NAA25, N(alpha)-acetyltransferase 25, NatB auxiliary subunit, Chlorocebus sabaeus

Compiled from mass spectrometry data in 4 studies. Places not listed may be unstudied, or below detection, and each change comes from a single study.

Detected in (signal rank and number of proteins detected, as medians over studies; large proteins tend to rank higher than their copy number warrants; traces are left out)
• Vero E6 cells — rank 1200 of 5100 (2 studies, 750 to 1700)
• COS-7 cells — rank 1700 of 7900 (1 study)
• Vero E6 cells (Chlorocebus sabaeus with Severe acute respiratory syndrome coronavirus 2) — rank 1900 of 4400 (3 studies, 700 to 2200)